**Protein FAM110B (Fam110b) in Mus musculus [Q8C739]**

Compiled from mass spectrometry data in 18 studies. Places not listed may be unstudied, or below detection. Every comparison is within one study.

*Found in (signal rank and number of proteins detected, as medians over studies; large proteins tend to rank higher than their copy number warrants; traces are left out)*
* cerebral cortex	#3900 of 7600 (2 studies, 3700 to 4200)
* brain	#4200 of 7500 (5 studies, 79 to 5400)
* cortical neurons	#4100 of 7300 (2 studies, 3700 to 4600)
* striatum	#4500 of 8300 (2 studies, 3600 to 5400)
* thalamus	#4900 of 8800 (1 study)
* liver	#6800 of 11000 (1 study)
* kidney	#7000 of 11000 (1 study)

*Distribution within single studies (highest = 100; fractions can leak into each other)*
* brain 100, liver 39, kidney 35
* fractions of neural stem cells: cytosol 100, whole 51, nucleus 11

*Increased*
* IL-4 and IL-33 vs untreated [cultured primary mouse mast cells]: quantified only in IL-4 + IL-33 (n=4)
* IgE, IL-4 and IL-33 vs untreated [cultured primary mouse mast cells]: quantified only in IgE + IL-4 + IL-33 (n=4)

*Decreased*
* 72 h of epiblast-like cell induction vs untreated [mouse embryonic stem cells (E14TG2a) differentiated towards epiblast-like cells]: 3x (n=4)

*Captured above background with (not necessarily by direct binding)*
* PSD95 intrabody-TurboID vs control TurboID, wild-type mice, 1 month [biotinylated proteins captured from hippocampal CA1 pyramidal neurons of mice]: 2.4x (n=4)
* PSD95 intrabody-TurboID vs control TurboID, AppNL-G-F mice, 6 months [biotinylated proteins captured from hippocampal CA1 pyramidal neurons of mice]: 2.4x (n=4)
* PSD95 intrabody-TurboID vs control TurboID [biotinylated proteins captured from hippocampal CA1 pyramidal neurons of mice]: 2.5x (n=4)
* Homer1 intrabody-TurboID vs control TurboID [biotinylated proteins captured from hippocampal CA1 pyramidal neurons of mice]: 3.5x (n=4)
* PSD-targeted TurboID vs no TurboID [streptavidin pull-downs from somatosensory cortex of Tlx3-Cre mice (layer 5 IT neurons)]: quantified only in Tlx3 PSD (n=2)
* PSD-targeted TurboID vs cytoplasmic TurboID [streptavidin pull-downs from somatosensory cortex of Tlx3-Cre mice (layer 5 IT neurons)]: quantified only in Tlx3 PSD (n=3)
* PSD-targeted TurboID vs cytoplasmic TurboID [streptavidin pull-downs from somatosensory cortex of Sim1-Cre mice (layer 5 PT neurons)]: quantified only in Sim1 PSD (n=3)

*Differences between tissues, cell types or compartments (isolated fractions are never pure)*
* kidney vs brain [Mus musculus]: 2.9x lower (n=2)
* liver vs brain [Mus musculus]: 2.6x lower (n=2)
* nucleus vs whole cell input [mouse neural stem cells]: 4.5x lower (n=4)
* nucleus vs cytosol [mouse neural stem cells]: 8.1x lower (n=4)

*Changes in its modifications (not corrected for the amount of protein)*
* S157 and/or S161 phosphorylation (Q8C739): 72 h of epiblast-like cell induction vs untreated [mouse embryonic stem cells (E14TG2a) differentiated towards epiblast-like cells]: 4.6x lower (n=4)
* S172 phosphorylation (Q8C739): HBSS starvation (1 h) vs fed DMEM, in ULK1-re-expressing cells [ULK1/ULK2 double knockout mouse embryonic fibroblasts]: 1.9x lower (n=5)